Homo sapiens EFNA1 – Ephrin-A1 [P20827]

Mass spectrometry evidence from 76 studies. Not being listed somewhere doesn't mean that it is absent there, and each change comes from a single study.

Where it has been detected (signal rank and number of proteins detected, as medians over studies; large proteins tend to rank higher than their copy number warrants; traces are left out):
  3D intestinal model | #96 of 1100 (1 study)
  3D intestinal model (Homo sapiens with Entamoeba histolytica) | #170 of 1200 (1 study)
  urine | #310 of 2000 (7 studies, 160 to 1300)
  cerebrospinal fluid | #430 of 990 (10 studies, middle half 350 to 490)
  chorionic villi | #620 of 1500 (1 study)
  blood plasma | #480 of 840 (1 study)
  vitreous humor | #440 of 640 (1 study)
  sweat | #620 of 900 (1 study)
  amniotic fluid | #870 of 1700 (2 studies, 640 to 1100)
  semen | #820 of 1300 (2 studies, 460 to 1200)
  bronchoalveolar lavage fluid | #1400 of 3300 (2 studies, 930 to 1900)
  colon organoids | #3300 of 7400 (1 study)
  LPS141 cells | #3600 of 8200 (1 study)
  blood outgrowth endothelial cells | #3600 of 8300 (1 study)
  liver endothelial cells | #3800 of 8400 (1 study)
  brain endothelial cells | #3800 of 8500 (1 study)
  22Rv1 cells | #3800 of 7300 (1 study)
  NCI-H1975 cells | #4000 of 7900 (1 study)
  cardiac endothelial cells | #4200 of 8400 (1 study)
  A431 cells | #4100 of 7900 (1 study)
  HUVEC | #4400 of 8900 (2 studies, 3300 to 5600)
  intestinal organoid monolayers (Homo sapiens with microbial community) | #4000 of 6300 (1 study)
  SK-MEL-147 cells | #4500 of 8000 (1 study)
  Huh7 cells | #4100 of 6500 (1 study)
  NCI-H1568 cells | #4300 of 7200 (1 study)
  Merkel cell carcinoma xenograft tumor (Homo sapiens with Mus musculus) | #5400 of 11000 (1 study)
  aortic endothelial cells | #4900 of 8600 (1 study)
  lung endothelial cells | #5000 of 8500 (1 study)
  kidney endothelial cells | #5000 of 8500 (1 study)
  Huh7 cells (Homo sapiens with SARS coronavirus) | #4400 of 6500 (1 study)
  BLM cells | #4900 of 7700 (1 study)
  HepG2 cells | #4700 of 7200 (3 studies, 3700 to 5300)
  A549-hACE2 cells | #4600 of 6700 (1 study)
  VCaP cells | #4800 of 7100 (1 study)
  jejunal enteroids | #4700 of 6700 (1 study)
  SK-MEL-2 cells | #5200 of 8000 (1 study)
  prostate cancer cells | #5900 of 9600 (1 study)
  endothelial colony forming cells | #5800 of 8300 (1 study)
  iPSC-derived cardiomyocytes | #6700 of 11000 (1 study)
  colorectal tumor | #6500 of 10000 (1 study)

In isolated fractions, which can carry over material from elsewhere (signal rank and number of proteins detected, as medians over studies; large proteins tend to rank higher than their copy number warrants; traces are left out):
  colorectal cancer organoids, culture medium | #200 of 3700 (1 study)
  HaCaT cells, culture medium | #130 of 1300 (1 study)
  breast cancer cell lines, culture medium | #180 of 1500 (1 study)
  urine, extracellular vesicles | #250 of 2800 (2 studies, 240 to 250)
  BxPC-3 cells, culture medium | #240 of 2600 (1 study)
  keratinocytes, culture medium | #190 of 1400 (2 studies, 88 to 300)
  N/TERT keratinocytes, cell surface | #300 of 2800 (1 study)
  H1975 cells, culture medium | #170 of 640 (1 study)
  HT-29 cells, culture medium | #360 of 2200 (1 study)
  SW480 cells, culture medium | #480 of 3700 (2 studies, 390 to 580)
  LS1034 cells, culture medium | #630 of 5700 (1 study)
  PANC-1 cells, culture medium | #290 of 1200 (1 study)
  Caco-2 cells, culture medium | #500 of 2200 (1 study)
  MIA PaCa-2 cells, culture medium | #460 of 1900 (2 studies, 220 to 710)
  HCT116 cells, culture medium | #560 of 2400 (2 studies, 450 to 670)
  nasal epithelial cells, mucus | #960 of 4000 (1 study)
  bronchial epithelial cells, mucus | #1100 of 4000 (1 study)
  HBEC34-KT cells, culture medium | #1500 of 5000 (1 study)

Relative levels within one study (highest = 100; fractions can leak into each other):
  endometrium cancer cell lines 100, esophagus cancer cell lines 89, prostate cancer cell lines 88, bone cancer cell lines 74, down to pleura cancer cell lines 19
  HCC1569 cells 100, HCC70 cells 48, HCC1187 cells 47, SK-BR-3 cells 43, down to MCF7 cells 28
  CAL-51 cells 100, SUM149PT cells 88, T47D cells 88, HCC1143 cells 80, down to HCC38 cells 49
  HCC1599 cells 100, HCC2157 cells 48, MDA-MB-453 cells 37, SUM185PE cells 33, down to MDA-MB-231 cells 25
  SK-MEL-147 cells 100, LPS141 cells 92, BLM cells 78, Jurkat cells 69, down to MCF7 cells 23

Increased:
  22Rv1 prostate cancer cells vs benign RWPE-1 cells, both in MEM — human 22Rv1 prostate cancer cells vs human RWPE-1 benign prostate epithelial cells — 1.6-fold (n=3)
  COVID-19 patients vs healthy controls — high-abundance-protein-depleted serum from adult humans — 1.3-fold (n=7)
  differentiated cells vs stem cells — differentiated epithelial cells of human colon organoids grown in vitro vs stem cells of human colon organoids grown in vitro — 2.5-fold (n=3)
  microsatellite stable colorectal cancer vs healthy colon — newly synthesized secreted proteins in culture medium of patient-derived colon organoids — 6.1-fold (n=3)
  10 mM FAC vs untreated — human Huh7 hepatoma cells — 2.8-fold (n=4)
  10 mM FAC with copper vs untreated — human Huh7 hepatoma cells — 1.9-fold (n=4)
  apical-out suspension culture vs Matrigel culture, both in differentiation medium for 6 days — human jejunal enteroids derived from adult stem cells — 2-fold (n=4)
  10 nM R1881 vs ethanol vehicle — human LNCaP cells grown in charcoal-stripped serum medium — 2.2-fold (n=3)
  wheldone (1 µM, 24 h) vs DMSO — human OVCAR3 ovarian cancer cells — 2.2-fold (n=3)
  hypoxia vs normoxia, both at pH 7.4 — human SW1222 colorectal cancer cells — quantified only in hypoxia pH 7.4 (n=3)
  hypoxia vs normoxia, both at pH 6.4 — human SW1222 colorectal cancer cells — 2.3-fold (n=3)

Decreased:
  SARS-CoV-2 infection vs mock infection, both with DMSO — human A549-hACE2 cells — 1.4-fold (n=2)
  TNFa-mix vs untreated — human Caco-2 cells — 1.8-fold (n=6)
  acetaminophen plus interleukin-6 vs interleukin-6 alone — human HepG2 hepatoma cells — 2.3-fold (n=3)
  diclofenac plus interleukin-6 vs interleukin-6 alone — human HepG2 hepatoma cells — 1.6-fold (n=3)
  acetaminophen vs DMSO vehicle — human HepG2 hepatoma cells — 2.1-fold (n=3)
  diclofenac vs DMSO vehicle — human HepG2 hepatoma cells — 2.2-fold (n=3)
  MERS-CoV infection (24 h) vs mock — human Huh7 hepatoma cells — 1.8-fold (n=3)
  LNCaP prostate cancer cells vs benign RWPE-1 cells, both in MEM — human LNCaP prostate cancer cells vs human RWPE-1 benign prostate epithelial cells — 2.5-fold (n=3)
  IFN-γ (24 h) vs no IFN-γ, both with negative control siRNA — human NCI-H1944 lung adenocarcinoma cells — 1.3-fold (n=3)
  IFN-γ (48 h) vs no IFN-γ, both with negative control siRNA — human NCI-H1944 lung adenocarcinoma cells — 1.3-fold (n=3)
  IFN-γ (24 h) vs no IFN-γ, both with PTP4A1 siRNA — human NCI-H1944 lung adenocarcinoma cells — 1.4-fold (n=3)
  PC3 prostate cancer cells vs benign RWPE-1 cells, both in MEM — human PC3 prostate cancer cells vs human RWPE-1 benign prostate epithelial cells — quantified only in RWPE-1 MEM (n=3)
  KSFM vs MEM culture medium in RWPE-1 cells — human RWPE-1 benign prostate epithelial cells — 1.5-fold (n=3)